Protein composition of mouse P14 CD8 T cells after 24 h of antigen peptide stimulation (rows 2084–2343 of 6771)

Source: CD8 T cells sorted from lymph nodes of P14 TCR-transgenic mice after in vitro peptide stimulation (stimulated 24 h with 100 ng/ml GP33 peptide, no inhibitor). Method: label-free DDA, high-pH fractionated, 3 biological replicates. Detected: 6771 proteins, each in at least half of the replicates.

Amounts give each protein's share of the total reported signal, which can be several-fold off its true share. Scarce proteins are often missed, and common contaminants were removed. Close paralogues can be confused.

gene name	accession	name	share (ppm)
Ndc1	Q8VCB1	Nucleoporin NDC1	48
Apmap	Q9D7N9	Adipocyte plasma membrane-associated protein	48
Kif2a	P28740	Kinesin-like protein KIF2A	48
Dpp4	P28843	Dipeptidyl peptidase 4	48
Rsu1	Q01730	Ras suppressor protein 1	48
Mocs3	A2BDX3	Adenylyltransferase and sulfurtransferase MOCS3	48
Otud4	B2RRE7	OTU domain-containing protein 4	48
Rnf2	Q9CQJ4	E3 ubiquitin-protein ligase RING2	48
Mecr	Q9DCS3	Enoyl-[acyl-carrier-protein] reductase, mitochondrial	48
Eif2d	Q61211	Eukaryotic translation initiation factor 2D	48
Q3TQI7	Q3TQI7	Splicing factor C9orf78 homolog	48
Abcd3	P55096	ATP-binding cassette sub-family D member 3	48
Stk39	Q9Z1W9	STE20/SPS1-related proline-alanine-rich protein kinase	48
Rock2	P70336	Rho-associated protein kinase 2	48
Polr1d	P97304	DNA-directed RNA polymerases I and III subunit RPAC2	48
Nedd8	P29595	Ubiquitin-like protein NEDD8	48
Tbl2	Q9R099	Transducin beta-like protein 2	48
Bicd2	Q921C5	Protein bicaudal D homolog 2	48
Tfg	Q9Z1A1	TFG protein	48
Nfat5	Q9WV30	Nuclear factor of activated T-cells 5	48
Dck	P43346	Deoxycytidine kinase	48
Isg20l2	Q3U1G5	Interferon-stimulated 20 kDa exonuclease-like 2	48
Nhlrc2	Q8BZW8	NHL repeat-containing protein 2	48
Pik3r1	P26450	Phosphatidylinositol 3-kinase regulatory subunit alpha	48
Ints9	Q8K114	Integrator complex subunit 9	48
Atp5mg	Q9CPQ8	ATP synthase F(0) complex subunit g, mitochondrial	48
Cops8	Q8VBV7	COP9 signalosome complex subunit 8	48
Chd7	A2AJK6	Chromodomain-helicase-DNA-binding protein 7	47
Grsf1	Q8C5Q4	G-rich sequence factor 1	47
Inpp4b	Q6P1Y8	Type II inositol 3,4-bisphosphate 4-phosphatase	47
Mrpl13	Q9D1P0	Large ribosomal subunit protein uL13m	47
Mcl1	P97287	Induced myeloid leukemia cell differentiation protein Mcl-1 homolog	47
Sbf1	Q6ZPE2	Myotubularin-related protein 5	47
Man1a1	P45700	Mannosyl-oligosaccharide 1,2-alpha-mannosidase IA	47
Ap1g2	O88512	AP-1 complex subunit gamma-like 2	47
Dph5	Q9CWQ0	Diphthine methyl ester synthase	47
Exoc4	O35382	Exocyst complex component 4	47
Riok1	Q922Q2	Serine/threonine-protein kinase RIO1	47
Creb1	Q01147	Cyclic AMP-responsive element-binding protein 1	47
Scp2	P32020	Sterol carrier protein 2	47
Pcnt	P48725	Pericentrin	47
Exosc6	Q8BTW3	Exosome complex component MTR3	47
Chd1l	Q9CXF7	Chromodomain-helicase-DNA-binding protein 1-like	47
Zc3h14	Q8BJ05	Zinc finger CCCH domain-containing protein 14	47
Spag7	Q7TNE3	Sperm-associated antigen 7	47
Smg1	Q8BKX6	Serine/threonine-protein kinase SMG1	47
Celf1	P28659	CUGBP Elav-like family member 1	47
Msi2	Q920Q6	RNA-binding protein Musashi homolog 2	47
Pum1	Q80U78	Pumilio homolog 1	47
Itk	Q03526	Tyrosine-protein kinase ITK/TSK	47
Appl1	Q8K3H0	DCC-interacting protein 13-alpha	47
Dus3l	Q91XI1	tRNA-dihydrouridine(47) synthase [NAD(P)(+)]-like	47
Ap3b1	Q9Z1T1	AP-3 complex subunit beta-1	47
Ndufb7	Q9CR61	NADH dehydrogenase [ubiquinone] 1 beta subcomplex subunit 7	46
Naa40	Q8VE10	N-alpha-acetyltransferase 40	46
Itpr3	P70227	Inositol 1,4,5-trisphosphate-gated calcium channel ITPR3	46
Cd247	P24161	T-cell surface glycoprotein CD3 zeta chain	46
Phf3	B2RQG2	PHD finger protein 3	46
Sec61a1	P61620	Protein transport protein Sec61 subunit alpha isoform 1	46
Med1	Q925J9	Mediator of RNA polymerase II transcription subunit 1	46
Ncln	Q8VCM8	BOS complex subunit NCLN	46
Kbtbd11	Q8BNW9	Kelch repeat and BTB domain-containing protein 11	46
Max	P28574	Protein max	46
Ppp2r5a	Q6PD03	Serine/threonine-protein phosphatase 2A 56 kDa regulatory subunit alpha isoform	46
Ckb	Q04447	Creatine kinase B-type	46
Gmfg	Q9ERL7	Glia maturation factor gamma	46
Ints6	Q6PCM2	Integrator complex subunit 6	46
Glipr2	Q9CYL5	Golgi-associated plant pathogenesis-related protein 1	46
Tmem209	Q8BRG8	Transmembrane protein 209	46
Armc8	Q9DBR3	Armadillo repeat-containing protein 8	46
Oas3	Q8VI93	2'-5'-oligoadenylate synthase 3	46
Mrps30	Q9D0G0	Large ribosomal subunit protein mL65	46
Orc1	Q9Z1N2	Origin recognition complex subunit 1	46
Rtf1	A2AQ19	RNA polymerase-associated protein RTF1 homolog	46
Fmr1	P35922	Fragile X messenger ribonucleoprotein 1	45
Fryl	F8VQ05	FRY like transcription coactivator	45
Rbm6	S4R1W5	RNA binding motif protein 6	45
Ppil3	Q9D6L8	Peptidyl-prolyl cis-trans isomerase-like 3	45
Kdm5c	P41230	Lysine-specific demethylase 5C	45
Rpf1	Q7TND5	Ribosome production factor 1	45
Dnajb6	O54946	DnaJ homolog subfamily B member 6	45
Fsaf1	Q8CIL4	40S small subunit processome assembly factor 1	45
Xrn1	P97789	5'-3' exoribonuclease 1	45
Rabgap1l	A6H6A9	Rab GTPase-activating protein 1-like	45
Nbeal2	Q6ZQA0	Neurobeachin-like protein 2	45
Osgep	Q8BWU5	tRNA N6-adenosine threonylcarbamoyltransferase	45
Rasa3	Q60790	Ras GTPase-activating protein 3	45
Abcb7	Q61102	Iron-sulfur clusters transporter ABCB7, mitochondrial	45
Traf3ip3	Q8C0G2	TRAF3-interacting JNK-activating modulator	45
Chaf1a	Q9QWF0	Chromatin assembly factor 1 subunit A	45
Dph2	Q9CR25	2-(3-amino-3-carboxypropyl)histidine synthase subunit 2	45
Cdca8	Q8BHX3	Borealin	45
Ccdc12	Q8R344	Coiled-coil domain-containing protein 12	45
Nit2	Q9JHW2	Omega-amidase NIT2	45
Luc7l	Q9CYI4	Putative RNA-binding protein Luc7-like 1	45
Skic2	Q6NZR5	Superkiller complex protein 2	45
Rnaseh2a	Q9CWY8	Ribonuclease H2 subunit A	45
Asl	Q91YI0	Argininosuccinate lyase	45
Prmt7	Q922X9	Protein arginine N-methyltransferase 7	45
Mia2	Q91ZV0	Melanoma inhibitory activity protein 2	44
Mesd	Q9ERE7	LRP chaperone MESD	44
Tecr	Q9CY27	Very-long-chain enoyl-CoA reductase	44
Ak3	Q9WTP7	GTP:AMP phosphotransferase AK3, mitochondrial	44
Nrbp1	Q99J45	Nuclear receptor-binding protein	44
Q9D937	Q9D937	Uncharacterized protein C11orf98 homolog	44
Uqcrfs1	Q9CR68	Cytochrome b-c1 complex subunit Rieske, mitochondrial	44
Tarbp1	E9Q368	tRNA (guanosine(18)-2'-O)-methyltransferase TARBP1	44
Mpp1	P70290	55 kDa erythrocyte membrane protein	44
Nudt9	Q8BVU5	ADP-ribose pyrophosphatase, mitochondrial	44
Gmip	Q6PGG2	GEM-interacting protein	44
Sfr1	Q8BP27	Swi5-dependent recombination DNA repair protein 1 homolog	44
Ndufs6	P52503	NADH dehydrogenase [ubiquinone] iron-sulfur protein 6, mitochondrial	44
Rnaseh2b	Q80ZV0	Ribonuclease H2 subunit B	44
Fkbp15	Q6P9Q6	FK506-binding protein 15	44
Purb	O35295	Transcriptional regulator protein Pur-beta	44
Cdkn2aip	Q8BI72	CDKN2A-interacting protein	44
Lrrc40	Q9CRC8	Leucine-rich repeat-containing protein 40	44
Unc45a	Q99KD5	Protein unc-45 homolog A	44
Lsm4	Q9QXA5	U6 snRNA-associated Sm-like protein LSm4	44
Imp3	Q921Y2	U3 small nucleolar ribonucleoprotein protein IMP3	44
Nop9	Q8BMC4	Nucleolar protein 9	44
Trmt5	Q9D0C4	tRNA (guanine(37)-N(1))-methyltransferase	44
Bach2	P97303	Transcription regulator protein BACH2	44
Scyl2	Q8CFE4	SCY1-like protein 2	44
Vcpip1	Q8CDG3	Deubiquitinating protein VCPIP1	44
Wbp4	Q61048	WW domain-binding protein 4	44
Ilk	O55222	Scaffold protein ILK	44
Htatsf1	Q8BGC0	17S U2 SnRNP complex component HTATSF1	44
Ppp1r10	Q80W00	Serine/threonine-protein phosphatase 1 regulatory subunit 10	44
Orc3	Q9JK30	Origin recognition complex subunit 3	44
Mettl13	Q91YR5	eEF1A lysine and N-terminal methyltransferase	43
Wdr6	Q99ME2	tRNA (34-2'-O)-methyltransferase regulator WDR6	43
Ptprcap	Q64697	Protein tyrosine phosphatase receptor type C-associated protein	43
Ep400	Q8CHI8	E1A-binding protein p400	43
H1-0	P10922	Histone H1.0	43
Atg3	Q9CPX6	Ubiquitin-like-conjugating enzyme ATG3	43
Nubp2	Q9R061	Cytosolic Fe-S cluster assembly factor NUBP2	43
Svil	Q8K4L3	Supervillin	43
Zyx	Q62523	Zyxin	43
Cyb5a	P56395	Cytochrome b5	43
Atox1	O08997	Copper transport protein ATOX1	43
Gabarapl2	P60521	Gamma-aminobutyric acid receptor-associated protein-like 2	43
Nck1	Q99M51	SH2/SH3 adapter protein Nck1	43
Hibch	Q8QZS1	3-hydroxyisobutyryl-CoA hydrolase, mitochondrial	43
Kifc1	Q9QWT9	Kinesin-like protein KIFC1	43
Lsm5	P62322	U6 snRNA-associated Sm-like protein LSm5	43
Plek	Q9JHK5	Pleckstrin	43
Cstf2	Q8BIQ5	Cleavage stimulation factor subunit 2	43
Mccc1	Q99MR8	Methylcrotonoyl-CoA carboxylase subunit alpha, mitochondrial	43
Sec62	Q8BU14	Translocation protein SEC62	43
Atm	Q62388	Serine-protein kinase ATM	43
Snx9	Q91VH2	Sorting nexin-9	43
Rap1a	P62835	Ras-related protein Rap-1A	43
Espl1	P60330	Separin	43
Emc8	O70378	ER membrane protein complex subunit 8	43
Riox1	Q9JJF3	Ribosomal oxygenase 1	42
Mrpl39	Q9JKF7	Large ribosomal subunit protein mL39	42
Rpa3	Q9CQ71	Replication protein A 14 kDa subunit	42
Lztfl1	Q9JHQ5	Leucine zipper transcription factor-like protein 1	42
Rrp15	Q9CYX7	RRP15-like protein	42
Wrnip1	Q91XU0	ATPase WRNIP1	42
Faf1	P54731	FAS-associated factor 1	42
Tfdp1	Q08639	Transcription factor Dp-1	42
Lrch3	Q8BVU0	DISP complex protein LRCH3	42
Arfgef1	G3X9K3	Brefeldin A-inhibited guanine nucleotide-exchange protein 1	42
Lzic	Q8K3C3	Protein LZIC	42
Arhgef7	Q9ES28	Rho guanine nucleotide exchange factor 7	42
Mmut	P16332	Methylmalonyl-CoA mutase, mitochondrial	42
Clpb	Q60649	Mitochondrial disaggregase	42
Adar	Q99MU3	Double-stranded RNA-specific adenosine deaminase	42
Ube2z	Q3UE37	Ubiquitin-conjugating enzyme E2 Z	42
Tfam	P40630	Transcription factor A, mitochondrial	42
Vta1	Q9CR26	Vacuolar protein sorting-associated protein VTA1 homolog	42
Thyn1	Q91YJ3	Thymocyte nuclear protein 1	42
Lsm14a	Q8K2F8	Protein LSM14 homolog A	42
Grpel1	Q99LP6	GrpE protein homolog 1, mitochondrial	42
Cdc16	Q8R349	Cell division cycle protein 16 homolog	42
Gnai3	Q9DC51	Guanine nucleotide-binding protein G(i) subunit alpha-3	42
Camk4	P08414	Calcium/calmodulin-dependent protein kinase type IV	42
Lpxn	Q99N69	Leupaxin	42
Ppif	Q99KR7	Peptidyl-prolyl cis-trans isomerase F, mitochondrial	42
Mycbp2	Q7TPH6	E3 ubiquitin-protein ligase MYCBP2	42
Plpbp	Q9Z2Y8	Pyridoxal phosphate homeostasis protein	42
Scrib	Q80U72	Protein scribble homolog	42
Atp6v0d1	P51863	V-type proton ATPase subunit d 1	41
IntS13	Q8QZV7	Integrator complex subunit 13	41
Rab35	Q6PHN9	Ras-related protein Rab-35	41
Vamp3	P63024	Vesicle-associated membrane protein 3	41
Ecd	Q9CS74	Protein ecdysoneless homolog	41
Rprd2	Q6NXI6	Regulation of nuclear pre-mRNA domain-containing protein 2	41
Top3b	Q9Z321	DNA topoisomerase 3-beta-1	41
Gna13	P27601	Guanine nucleotide-binding protein subunit alpha-13	41
Cbfb	Q08024	Core-binding factor subunit beta	41
Tigar	Q8BZA9	Fructose-2,6-bisphosphatase TIGAR	41
Plin3	Q9DBG5	Perilipin-3	41
Nosip	Q9D6T0	Nitric oxide synthase-interacting protein	41
Orc4	O88708	Origin recognition complex subunit 4	41
Arf4	P61750	ADP-ribosylation factor 4	41
Trip11	E9Q512	Thyroid hormone receptor interactor 11	41
Jak1	P52332	Tyrosine-protein kinase JAK1	41
Ddt	O35215	D-dopachrome decarboxylase	41
Arhgap4	B1AUX5	Rho GTPase activating protein 4	41
Ndufs7	Q9DC70	NADH dehydrogenase [ubiquinone] iron-sulfur protein 7, mitochondrial	41
Chlsn	Q9CXL3	Cholesin	41
Rexo4	Q6PAQ4	RNA exonuclease 4	41
Jak3	Q62137	Tyrosine-protein kinase JAK3	41
Ufsp2	Q99K23	Ufm1-specific protease 2	41
Mtr	A6H5Y3	Methionine synthase	41
Prkab1	Q9R078	5'-AMP-activated protein kinase subunit beta-1	41
Ccdc25	Q78PG9	Coiled-coil domain-containing protein 25	41
Nsd3	Q6P2L6	Histone-lysine N-methyltransferase NSD3	41
Polr3a	B2RXC6	DNA-directed RNA polymerase	41
Hmmr	Q00547	Hyaluronan mediated motility receptor	41
Hirip3	Q8BLH7	HIRA-interacting protein 3	41
Dhx16	G3X8X0	Pre-mRNA-splicing factor ATP-dependent RNA helicase DHX16	41
Arfgap1	Q9EPJ9	ADP-ribosylation factor GTPase-activating protein 1	41
Diaph3	Q9Z207	Protein diaphanous homolog 3	41
Galk2	Q68FH4	N-acetylgalactosamine kinase	41
Xrcc1	Q60596	DNA repair protein XRCC1	41
Snrpf	P62307	Small nuclear ribonucleoprotein F	41
Mtpn	P62774	Myotrophin	40
Cnot3	Q8K0V4	CCR4-NOT transcription complex subunit 3	40
Abi1	Q8CBW3	Abl interactor 1	40
Nfx1	B1AY10	Transcriptional repressor NF-X1	40
Bptf	E9Q6A7	Bromodomain PHD finger transcription factor	40
Cwc27	Q3TKY6	Spliceosome-associated protein CWC27 homolog	40
Pcm1	Q9R0L6	Pericentriolar material 1 protein	40
Kdm1a	Q6ZQ88	Lysine-specific histone demethylase 1A	40
Cd3e	P22646	T-cell surface glycoprotein CD3 epsilon chain	40
Spen	Q62504	Msx2-interacting protein	40
Actr10	Q9QZB7	Actin-related protein 10	40
Cnpy2	Q9QXT0	Protein canopy homolog 2	40
Ddx55	Q6ZPL9	ATP-dependent RNA helicase DDX55	40
Sirt2	Q8VDQ8	NAD-dependent protein deacetylase sirtuin-2	40
Stub1	Q9WUD1	E3 ubiquitin-protein ligase CHIP	40
Ube3c	Q80U95	Ubiquitin-protein ligase E3C	40
Fam107b	Q3TGF2	Protein FAM107B	40
Osbp	Q3B7Z2	Oxysterol-binding protein 1	40
Nol9	Q3TZX8	Polynucleotide 5'-hydroxyl-kinase NOL9	40
Ppp4r2	Q0VGB7	Serine/threonine-protein phosphatase 4 regulatory subunit 2	40
Hgh1	Q8C3I8	Protein HGH1 homolog	40
Traf1	P39428	TNF receptor-associated factor 1	40
Clpp	O88696	ATP-dependent Clp protease proteolytic subunit, mitochondrial	40
Zbp1	Q9QY24	Z-DNA-binding protein 1	39
Cnot9	Q9JKY0	CCR4-NOT transcription complex subunit 9	39
Rcor1	Q8CFE3	REST corepressor 1	39
Cops7a	Q9CZ04	COP9 signalosome complex subunit 7a	39
Lrba	Q9ESE1	Lipopolysaccharide-responsive and beige-like anchor protein	39
Ptpn22	P29352	Tyrosine-protein phosphatase non-receptor type 22	39
Kpna1	Q60960	Importin subunit alpha-5	39
Psmf1	Q8BHL8	Proteasome inhibitor PI31 subunit	39
Eloa	Q8CB77	Elongin-A	39
Racgap1	Q9WVM1	Rac GTPase-activating protein 1	39
Urb2	E9Q7L1	URB2 ribosome biogenesis 2 homolog (S. cerevisiae)	39
Ndufa4	Q62425	Cytochrome c oxidase subunit NDUFA4	39
Sh3glb1	Q9JK48	Endophilin-B1	39
Leo1	Q5XJE5	RNA polymerase-associated protein LEO1	39
Preb	Q9WUQ2	Guanine nucleotide-exchange factor SEC12	39
Irf3	P70671	Interferon regulatory factor 3	39
Ubl5	Q9EPV8	Ubiquitin-like protein 5	39